Pseudomonas aeruginosa PA5279 – DUF484 family protein

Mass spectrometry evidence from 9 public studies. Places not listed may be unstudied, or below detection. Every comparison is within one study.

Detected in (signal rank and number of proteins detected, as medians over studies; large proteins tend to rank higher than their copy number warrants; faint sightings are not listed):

• cultured cells (Pseudomonas aeruginosa with Pseudomonas phage WCHPA-P1): #870 of 3400 (1 study)
• cultured cells: #1200 of 3300 (7 studies, 930 to 2100)
• intracellular in epithelial cells (Pseudomonas aeruginosa with Homo sapiens): #1800 of 4200 (1 study)
• cultured cells (Pseudomonas aeruginosa with Pseudomonas phage phiKZ): #1500 of 3000 (2 studies, 880 to 2100)